## PACSIN2 – Protein kinase C and casein kinase substrate in neurons 2, Canis lupus [F1PUE2]

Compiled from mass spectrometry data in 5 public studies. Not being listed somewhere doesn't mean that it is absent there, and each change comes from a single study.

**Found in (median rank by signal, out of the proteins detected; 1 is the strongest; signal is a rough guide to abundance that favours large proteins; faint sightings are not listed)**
SI-6 cells (Canis lupus familiaris with Influenza A virus); rank 490 of 1300 (1 study)
MDCK cells (Canis lupus familiaris with Influenza A virus); rank 530 of 1300 (1 study)
endothelial colony-forming cells; rank 1400 of 7200 (1 study)
mammary tumor; rank 1100 of 2000 (1 study)

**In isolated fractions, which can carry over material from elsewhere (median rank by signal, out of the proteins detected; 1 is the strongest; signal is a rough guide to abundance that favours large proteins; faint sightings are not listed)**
dog uterine stromal cells, extracellular vesicles; rank 400 of 2200 (1 study)

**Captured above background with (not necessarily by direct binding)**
streptavidin pull-downs of APEX2 proximity-labelled proteins from MDCK-II cells; Pals1-APEX2-EGFP with H2O2 (0 min) vs no-peroxide control: 26x (n=3)
streptavidin pull-downs of APEX2 proximity-labelled proteins from MDCK-II cells; Pals1-APEX2-EGFP (0 min) vs NES-APEX2 control: 2.3x (n=4)